mtr-4 – mRNA transport homolog 4 in Caenorhabditis elegans

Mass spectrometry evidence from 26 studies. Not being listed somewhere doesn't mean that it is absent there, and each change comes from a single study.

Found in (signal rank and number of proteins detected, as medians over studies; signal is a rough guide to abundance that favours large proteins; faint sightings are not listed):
young adult; #860 of 5200 (2 studies, 830 to 890)
gonad; #600 of 2500 (1 study)
embryo; #690 of 1900 (1 study)
larva; #960 of 3300 (1 study)
whole animal; #1200 of 4700 (4 studies, 950 to 1700)
adult worm; #840 of 2100 (1 study)
dauer larva; #1100 of 3100 (1 study)
gravid adult; #1300 of 3400 (1 study)
L4 larva; #2000 of 6000 (1 study)
whole organism; #1700 of 4100 (6 studies, 1400 to 1900)
whole body; #2000 of 5100 (7 studies, 960 to 2700)

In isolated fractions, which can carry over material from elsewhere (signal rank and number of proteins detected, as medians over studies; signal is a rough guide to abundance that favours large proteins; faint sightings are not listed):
whole-animal lysate, insoluble fraction; #760 of 2700 (1 study)
L4 larva, mitochondria; #1500 of 5900 (1 study)

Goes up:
day 15 vs day 1 of adulthood, wild type [whole adult C. elegans worms]: 1.6× (n=4)

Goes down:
added Sip1 vs no added chaperone [soluble fraction of lysate from non-synchronized hsp-17 deletion Caenorhabditis elegans heated at 37 °C]: 1.7× (n=4)
daf-2(e1370) vs wild type, both at day 15 of adulthood [whole adult C. elegans worms]: 2× (n=4)

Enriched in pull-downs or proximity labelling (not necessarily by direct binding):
Sip1 pull-down vs pre-immune serum control, at 20 °C [antiserum co-immunoprecipitations from lysate of mixed-stage Caenorhabditis elegans worms]: 8.2× (n=3)
Hsp16.2 pull-down vs pre-immune serum control, at 20 °C [antiserum co-immunoprecipitations from lysate of mixed-stage Caenorhabditis elegans worms]: 4.5× (n=3)
Sip1 pull-down vs pre-immune serum control, at 37 °C [antiserum co-immunoprecipitations from lysate of mixed-stage Caenorhabditis elegans worms]: 5.1× (n=3)
Hsp16.2 pull-down vs pre-immune serum control, at 37 °C [antiserum co-immunoprecipitations from lysate of mixed-stage Caenorhabditis elegans worms]: 5.2× (n=3)
UNC-45-miniTurbo proximity labelling vs UNC-45-FLAG negative control [streptavidin pull-downs from young adult Caenorhabditis elegans with transgenes expressed in body wall muscle]: quantified only in UNC-45 miniTurbo (n=5)

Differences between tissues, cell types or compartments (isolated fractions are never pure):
gonad vs intestine, single-worm tissue [Caenorhabditis elegans]: 26× higher (n=6)
gonad vs intestine, tissue pooled from five worms [Caenorhabditis elegans]: 15× higher (n=4)